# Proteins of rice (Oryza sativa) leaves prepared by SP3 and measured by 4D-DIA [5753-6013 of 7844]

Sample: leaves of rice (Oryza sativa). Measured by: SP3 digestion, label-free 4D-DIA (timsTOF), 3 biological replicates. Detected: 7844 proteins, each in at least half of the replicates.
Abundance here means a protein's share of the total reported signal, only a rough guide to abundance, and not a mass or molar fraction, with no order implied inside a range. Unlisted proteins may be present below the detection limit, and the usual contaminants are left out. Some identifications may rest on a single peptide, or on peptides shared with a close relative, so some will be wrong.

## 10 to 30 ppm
• Actin-depolymerizing factor 1 (ADF1) [Q6EUH7]
• Auxin response factor 12 (ARF12/ARF17) [Q0J951]
• Actin-related protein 7 (ARP7) [A3ANB5]
• Ubiquitin-like protein ATG12 (ATG12) [Q69NP0]
• HUPF2 (B1250G12.14) [Q6H470]
• Probable sodium/metabolite cotransporter BASS2, chloroplastic (BASS2) [Q5VRB2]
• Histone H3-like centromeric protein CENH3 (CENH3) [Q6T367]
• Beta-fructofuranosidase, insoluble isoenzyme 5 (CIN5) [Q56UD1]
• Beta-fructofuranosidase, insoluble isoenzyme 6 (CIN6) [Q56UD0]
• Calcium-dependent protein kinase 10 (CPK10) [Q6F3A6]
• Derlin-1 (DER1) [Q06397]
• Double-stranded RNA-binding protein 4 (DRB4) [Q6YW64]
• Eukaryotic translation initiation factor 4E-1 (eIF4E) [P48599]
• Glutamyl-tRNA(Gln) amidotransferase subunit A, chloroplastic/mitochondrial (GATA) [Q7X8Z8]
• Histone acetyltransferase GCN5 (GCN5) [Q338B9]
• Probable potassium transporter 2 (HAK2) [Q942X8]
• Heat stress transcription factor A-2c (HSFA2C) [Q338B0]
• 17.4 kDa class I heat shock protein (HSP17.4) [P31673]
• Kinesin-like protein KIN-14C (KIN14C) [Q5JKW1]
• Ent-sandaracopimara-8(14),15-diene synthase, chloroplastic (KSL10) [Q2QQJ5]
• Hydrolase, alpha/beta fold family protein, expressed (LOC_Os03g02514) [Q10SN5]
• Expressed protein (LOC_Os03g04440) [Q10S29]
• Expressed protein (LOC_Os03g53590) [Q10CY9]
• Chorismate mutase/prephenate dehydratase (LOC_Os10g37980) [A0A0P0XWD4]
• 50S ribosomal protein L14, chloroplastic (LOC_Os12g10610) [Q2QW46]
• Protein MAO HUZI 4, chloroplastic (MHZ4) [Q5ZEG0]
• Molybdopterin synthase catalytic subunit (MOCS2) [Q6Z2X3]
• Vacuolar fusion protein MON1 homolog (MON1) [Q5JL08]
• Sugar transport protein MST4 (MST4) [Q10PW9]
• Metal tolerance protein 3 (MTP3) [Q6Z7K5]
• NADH-ubiquinone oxidoreductase chain 4 (nad4) [Q8HCP7]
• NAD(P)H-quinone oxidoreductase subunit J, chloroplastic (ndhJ) [P0C340]
• beta-glucosidase (OJ1007_D04.19) [A0A0P0VEG7]
• Os03g0265300 protein (OJ1012B02.12) [A3AGC4]
• Os03g0753500 protein (OJ1112_G08.17) [Q7G5S4]
• 60S ribosomal protein L31 (OJ1134_H03.20) [Q6ZK77]
• cDNA clone:002-111-H04, full insert sequence (OJ1150_E04.101) [Q69WD1]
• Eukaryotic translation initiation factor 6 (OJ1340_C08.131) [Q0D492]
• Protein RER1 (Os01g0106200) [B9EYT0]
• Os01g0128800 protein (Os01g0128800) [Q0JR00]
• Os01g0184000 protein (Os01g0184000) [A0A9K3Y849]
• Transcription factor (Os01g0235700) [A0A0P0V078]
• Os01g0267600 protein (Os01g0267600) [A2ZRL2]
• Os01g0268800 protein (Os01g0268800) [A0A0P0V0S5]
• Os01g0574800 protein (Os01g0574800) [A0A0N7KD73]
• Os01g0660800 protein (Os01g0660800) [A0A0P0V672]
• Receptor-like serine/threonine-protein kinase (Os01g0670100) [A0A0P0V6B5]
• Glycosyltransferase (Os01g0736300) [Q942B3]
• beta-glucosidase (Os01g0771900) [A0A0N7KDU1]
• Os01g0775600 protein (Os01g0775600) [A0A979HJ10]
• Coatomer subunit delta-3 (Os01g0833700) [P49661]
• Beta-galactosidase 3 (Os01g0875500) [Q5N8X6]
• Leaf senescence protein-like (Os01g0914800) [B9EVU7]
• Os02g0138000 protein (Os02g0138000) [A0A0P0VEM6]
• DnaJ-like protein (Os02g0306900) [A0A5S6RDM4]
• Os02g0521700 protein (Os02g0521700) [A3A7G3]
• GPN-loop GTPase 2 (Os02g0555000) [B9F0J2]
• AIG1-like protein (Os02g0557100) [A3A809]
• Os02g0592200 protein (Os02g0592200) [A0A0P0VL11]
• ADP-ribosylation factor-directed GTPase activating protein (Os02g0632500) [Q0DZC1]
• Thioredoxin M1, chloroplastic (Os02g0639900) [Q6H7E4]
• Os02g0733800 protein (Os02g0733800) [A0A0P0VP25]
• Os02g0771200 protein (Os02g0771200) [A3ABS6]
• Os02g0793100 protein (Os02g0793100) [Q6K685]
• Os02g0806700 protein (Os02g0806700) [A0A0P0VQY0]
• ATP-dependent transporter (Os02g0810300) [A3ACJ0]
• non-specific serine/threonine protein kinase (Os02g0810400) [B9F459]
• Os03g0119000 protein (Os03g0119000) [A0A8J8XMX9]
• Anion transporter (Os03g0147400) [A3AE43]
• poly(A)-specific ribonuclease (Os03g0166800) [A3AEH4]
• Os03g0207900 protein (Os03g0207900) [A3AFB4]
• Os03g0214400 protein (Os03g0214400) [B9F665]
• Peroxidase (Os03g0235000) [A0A8J8YKI0]
• Os03g0273800 protein (Os03g0273800) [A0A8J8Y7L1]
• Protein IN2-1 homolog A (Os03g0283200) [Q10N44]
• Os03g0289400 protein (Os03g0289400) [Q0DST1]
• Os03g0300300 protein (Os03g0300300) [B9F7V9]
• Ferredoxin (Os03g0659200) [Q0DPV7]
• Os03g0695700 protein (Os03g0695700) [B9FAQ9]
• Os03g0713600 protein (Os03g0713600) [A0A0P0W2A4]
• Os03g0730800 protein (Os03g0730800) [A0A0P0W3I8]
• Os03g0741600 protein (Os03g0741600) [A0A0P0W2T6]
• YTH domain-containing family protein (Os03g0748000) [A0A8J8XWM1]
• Os03g0860600 protein (Os03g0860600) [A0A0P0W6B0]
• Os03g0860900 protein (Os03g0860900) [A0A8J8XZI4]
• OSJNBb0026E15.11 protein (Os04g0196600) [Q0JEV5]
• Os04g0391900 protein (Os04g0391900) [B9FEX0]
• Os04g0395700 protein (Os04g0395700) [A0A0P0W9P3]
• Probable glucuronosyltransferase Os04g0398600 (Os04g0398600) [Q7XLG3]
• Os04g0430200 protein (Os04g0430200) [A0A0P0WAA8]
• Os04g0432600 protein (Os04g0432600) [B9FF93]
• OSJNBb0086G13.14 protein (Os04g0435500) [Q0JD25]
• OSJNBa0064H22.3 protein (Os04g0447500) [A3AU95]
• glutathione-specific gamma-glutamylcyclotransferase (Os04g0448600) [B9FFF0]
• OSJNBb0048E02.12 protein (Os04g0465600) [A3AUN0]
• OSJNBb0091E11.14 protein (Os04g0494600) [Q0JC35]
• General transcription factor IIH subunit (Os04g0508900) [A0A0N7KJC3]
• Os04g0519925 protein (Os04g0519925) [A0A0P0WCM5]
• Mannosyltransferase (Os04g0544900) [A0A0P0WD47]
• Os04g0551700 protein (Os04g0551700) [B9FGH3]
• Os04g0553000 protein (Os04g0553000) [Q7XT37]
• Os04g0611400 protein (Os04g0611400) [A0A0P0WF15]
• Os04g0628600 protein (Os04g0628600) [A0A0P0WF26]
• Os04g0641400 protein (Os04g0641400) [B7F271]
• Zinc finger CCCH domain-containing protein 32 (Os04g0671800) [Q0J952]
• Peroxidase (Os05g0135200) [B9FMB1]
• Os05g0212200 protein (Os05g0212200) [A0A0P0WJI2]
• Os05g0228000 protein (Os05g0228000) [A0A0P0WJF6]
• Zinc finger BED domain-containing protein RICESLEEPER 1 (Os05g0239150) [B9FJG3]
• Os05g0437200 protein (Os05g0437200) [A0A0P0WMQ5]
• prolyl aminopeptidase (Os05g0513900) [A0A0P0WPE8]
• Os05g0557100 protein (Os05g0557100) [A0A0P0WQT8]
• Os05g0584600 protein (Os05g0584600) [A0A0P0WRG6]
• Nucleoid DNA-binding protein cnd41 (Os06g0118700) [Q0DF30]
• Os06g0150400 protein (Os06g0150400) [A0A0P0WT23]
• Os06g0158600 protein (Os06g0158600) [B9FRL9]
• Os06g0234100 protein (Os06g0234100) [Q67VA4]
• Os06g0257200 protein (Os06g0257200) [A0A0P0WV37]
• Lipase (Os06g0531900) [A0A0P0WXF6]
• Cysteine synthase (Os06g0564500) [Q0DBH5]
• Probable protein phosphatase 2C 58 (Os06g0651600) [Q67UP9]
• Peptidyl-prolyl cis-trans isomerase (Os06g0670500) [Q0DA80]
• Os06g0682700 protein (Os06g0682700) [A3BEQ8]
• Xyloglucan endotransglucosylase/hydrolase (Os06g0697000) [Q0D9V0]
• DDRGK domain-containing protein 1 (Os07g0103200) [Q8LH03]
• Os07g0189700 protein (Os07g0189700) [Q69L34]
• Dim1p (Os07g0202450) [Q7F0N0]
• DEAD-box ATP-dependent RNA helicase 5 (Os07g0301200) [Q6YS30]
• Os07g0405100 protein (Os07g0405100) [A0A0P0X4L8]
• Oxygen-evolving enhancer protein 3, chloroplastic (Os07g0544800) [Q0D5P8]
• Os07g0561500 protein (Os07g0561500) [A0A5S6RBN8]
• GDP-fucose protein O-fucosyltransferase 2 (Os07g0572600) [A0A0N7KNQ2]
• Glycosyltransferase (Os07g0587100) [A0A5S6RCT6]
• Os08g0116400 protein (Os08g0116400) [A0A8J8YJ31]
• DEAD-box ATP-dependent RNA helicase 42 (Os08g0159900) [Q84UQ1]
• Histone deacetylase (Os08g0344100) [Q0J6A5]
• Os08g0369700 protein (Os08g0369700) [A0A0P0XF32]
• Golgi SNAP receptor complex member 1 (Os08g0440000) [Q0J5F1]
• Os08g0482100 protein (Os08g0482100) [B9G1G4]
• Os08g0519600 protein (Os08g0519600) [B7EKP5]
• Os08g0556300 protein (Os08g0556300) [A0A0P0XIU0]
• Carboxypeptidase (Os08g0560500) [A0A0P0XIJ8]
• Os09g0370500 protein (Os09g0370500) [A0A0P0XMF6]
• Calmodulin-binding protein (Os09g0375400) [A0A0P0XM29]
• poly(A)-specific ribonuclease (Os09g0416800) [Q6EQ06]
• Os09g0434100 protein (Os09g0434100) [A0A0N7KQV0]
• Os09g0505100 protein (Os09g0505100) [A0A8J8Y9R2]
• Peroxidase (Os09g0507500) [A0A8J8YQD2]
• Protein farnesyltransferase/geranylgeranyltransferase type-1 subunit alpha (Os09g0514400) [A0A0P0XQI9]
• hydroxyacylglutathione hydrolase (Os09g0516600) [Q0J0C8]
• Os09g0533200 protein (Os09g0533200) [Q0J034]
• Os09g0557900 protein (Os09g0557900) [A3C1F3]
• Protein HIRA (Os09g0567700) [Q652L2]
• Os10g0181600 protein (Os10g0181600) [A0A0P0XSK9]
• Dirigent protein (Os10g0335000) [Q0IYD0]
• Os10g0389800 protein (Os10g0389800) [A0A8J8XCZ3]
• Nascent polypeptide-associated complex subunit beta (Os10g0483000) [A0A0P0XVE9]
• Os10g0485100 protein (Os10g0485100) [A0A5S6R9L7]
• Os10g0516400 protein (Os10g0516400) [A3C6H2]
• Cytochrome (Os10g0518200) [A0A5S6RBE7]
• Os10g0546600 protein (Os10g0546600) [A0A8J8XZA4]
• RNA helicase (Os11g0310800) [A0A8J8YFW5]
• Zinc finger CCCH domain-containing protein 63 (Os11g0472000) [Q2R4J4]
• Os11g0499600 protein (Os11g0499600) [A0A8J8Y338]
• Os11g0544600 protein (Os11g0544600) [A0A8J8XN36]
• Os11g0549600 protein (Os11g0549600) [A0A8J8YGF5]
• Os11g0598300 protein (Os11g0598300) [Q0IRT7]
• Glutathione synthetase (Os11g0642800) [A0A0P0Y4V3]
• Os12g0137200 protein (Os12g0137200) [A0A0P0Y6T5]
• Os12g0139500 protein (Os12g0139500) [A0A0P0Y782]
• Os12g0183200 protein (Os12g0183200) [A0A0P0Y8A3]
• Os12g0197400 protein (Os12g0197400) [A3CFR8]
• Os12g0582800 protein (Os12g0582800) [A0A8J8YRB9]
• DEAD-box ATP-dependent RNA helicase 9 (Os12g0611200) [Q0ILZ4]
• 30S ribosomal protein S13 (OSJNBa0004L11.5) [B9FAT7]
• Mec-8 (OSJNBa0012K14.14) [Q6YW21]
• Ribosomal S1 protein (With alternative splicing) (OSJNBa0032G11.21) [B9F7J9]
• Salt-inducible protein kinase (OSJNBa0035I03.36) [Q5SMJ0]
• OSJNBa0060B20.14 protein (OSJNBa0060B20.14) [Q7XP97]
• ABA-responsive protein (OSJNBb0016H12.17) [A0A0P0W2S2]
• Os03g0831100 protein (OSJNBb0027B08.11) [Q0DM33]
• OSJNBb0038F03.15 protein (OSJNBb0038F03.15) [A0A0P0WD16]
• Os10g0536500 protein (OSJNBb0060I05.14) [A0A0P0XX93]
• Os03g0824200 protein (OSJNBb0081B07.5) [B9F719]
• Aspergillus nuclease S1 (OsJ_00226) [B9EZB3]
• MDR-like ABC transporter (OsJ_01389) [A2ZS26]
• J domain-containing protein (OsJ_01978) [B9EX64]
• Pre-mRNA-processing protein 40A (OsJ_02081) [B9EXB9]
• GDSL esterase/lipase (OsJ_02589) [A0A8J8XRK9]
• Uncharacterized protein (OsJ_05012) [A3A269]
• Uncharacterized protein (OsJ_06910) [A3A7D3]
• Cyclin G-associated kinase-like protein (OsJ_07336) [B9F0U0]
• Zinc finger RING-H2-type domain-containing protein (OsJ_08095) [B9F214]
• SMP-LTD domain-containing protein (OsJ_08966) [Q6K7Q5]
• Uncharacterized protein (OsJ_08992) [A3AD04]
• Hydroxymethylglutaryl-CoA synthase (OsJ_09191) [A0A8J8YRB8]
• Smr domain-containing protein (OsJ_09652) [A0A8J8YQ86]
• FAE domain-containing protein (OsJ_09660) [B9F5I5]
• Threonylcarbamoyl-AMP synthase (OsJ_09812) [A0A8J8YFA5]
• Protein root UVB sensitive 3 (OsJ_09902) [B9F664]
• Late embryogenesis abundant protein LEA-2 subgroup domain-containing protein (OsJ_10224) [A0A8J8XD07]
• Thioredoxin domain-containing protein (OsJ_10596) [B9F834]
• RanBD1 domain-containing protein (OsJ_12021) [A0A8J8Y3A2]
• Protein SPIRRIG (OsJ_12537) [B9FBS1]
• Peptidyl-prolyl cis-trans isomerase (OsJ_13578) [A3AQB5]
• Bet v I/Major latex protein domain-containing protein (OsJ_15989) [A0A8J8XGE2]
• Uncharacterized protein (OsJ_18145) [B9FNZ8]
• Uncharacterized protein (OsJ_18395) [A0A8J8YMD7]
• Exocyst subunit Exo70 family protein (OsJ_18895) [B9FJQ2]
• Carnosine N-methyltransferase (OsJ_19164) [B9FL26]
• RING-type E3 ubiquitin transferase (OsJ_19506) [B9FLK1]
• Uncharacterized protein (OsJ_19910) [B9FR79]
• Uncharacterized protein (OsJ_19981) [B9FRB1]
• TRF2/HOY1 PH-like domain-containing protein (OsJ_20384) [A3B936]
• ThiF family protein-like (OsJ_20829) [Q654M9]
• SF4 helicase domain-containing protein (OsJ_22328) [B9FQG0]
• U3 small nucleolar RNA-associated protein 15 C-terminal domain-containing protein (OsJ_23587) [A3BHX3]
• Uncharacterized protein (OsJ_24128) [B9FX24]
• HVA22-like protein (OsJ_24793) [A0A8J8YFH7]
• 5-formyltetrahydrofolate cyclo-ligase (OsJ_24872) [A0A8J8XUH8]
• RRM domain-containing protein (OsJ_24918) [B9FY53]
• Small nuclear ribonucleoprotein G (OsJ_25073) [A0A8J8XSF2]
• Alpha/beta hydrolase fold-3 domain-containing protein (OsJ_25325) [A3BMQ7]
• Fertility-related ORF1 protein (OsJ_25355) [A3BMT7]
• Uncharacterized protein (OsJ_26765) [B9G040]
• Carbonic anhydrase (OsJ_27361) [B9G0Y9]
• Methenyltetrahydrofolate cyclohydrolase (OsJ_28891) [A3BXI3]
• NAB domain-containing protein (OsJ_31559) [A0A8J8YCR4]
• NADH dehydrogenase [ubiquinone] 1 alpha subcomplex assembly factor 3 (OsJ_32539) [B9G747]
• Purple acid phosphatase (OsJ_32987) [B9G9F6]
• mRNA guanylyltransferase (OsJ_33380) [B9GA01]
• Protein kinase domain-containing protein (OsJ_34897) [A0A8J8XGZ3]
• AB hydrolase-1 domain-containing protein (OsJ_35021) [A0A8J8Y5Y3]
• glutamine--fructose-6-phosphate transaminase (isomerizing) (OsJ_35119) [A3CEN7]
• Nucleolar protein 6 (OsJ_35345) [B9GC19]
• Uncharacterized protein (OsJ_35761) [B9GCN2]
• Uncharacterized protein (OsJ_35824) [B9GCR4]
• E3 ubiquitin-protein ligase listerin (P0020E09.22-1) [A0A0P0VDT2]
• Uncharacterized protein (P0025A05.39-1) [A0A979HLN9]
• Os07g0260300 protein (P0046D03.105) [Q69QW0]
• Phi-1 (P0436F11.41) [A0A0P0WU16]
• Os01g0761000 protein (P0460E08.25) [A0A8J8XJM1]
• ATP-binding cassette, sub-family B, member 10 (P0473C09.107) [B9FX41]
• High mobility group I/Y (HMGI/Y protein) (P0479C08.106) [A0A5S6R6U8]
• DIP2 protein (P0624H09.7-1) [B9FSK8]
• Peroxisomal membrane protein 11-1 (PEX11-1) [Q10SM7]
• Proline-rich protein (PRP1) [A7KH49]
• GTP-binding nuclear protein Ran-3 (RAN3) [Q69XM7]
• Replication factor C subunit 5 (RFC5) [Q852K3]
• Replication protein A 32 kDa subunit A (RPA2A) [Q6K9U2]
• Large ribosomal subunit protein uL18c (RPL18) [Q8SAY0]
• Small ribosomal subunit protein uS12cz/uS12cy (rps12-A) [P12149]
• Small ribosomal subunit protein bS18c (rps18) [P0C477]
• Secretory carrier-associated membrane protein 5 (SCAMP5) [Q6Z8F5]
• Sucrose transport protein SUT1 (SUT1) [Q10R54]
• Protein THYLAKOID FORMATION1, chloroplastic (THF1) [Q84PB7]
• DNA topoisomerase 3-beta (TOP3B) [Q0J0S6]
• Thioredoxin X, chloroplastic (TRX-X) [Q7XKD0]
• Ubiquitin carboxyl-terminal hydrolase 26 (UBP26) [A3AF13]
• Protein XAP5 CIRCADIAN TIMEKEEPER (XCT) [Q69JZ7]
• Probable inactive leucine-rich repeat receptor kinase XIAO (XIAO) [G9LZD7]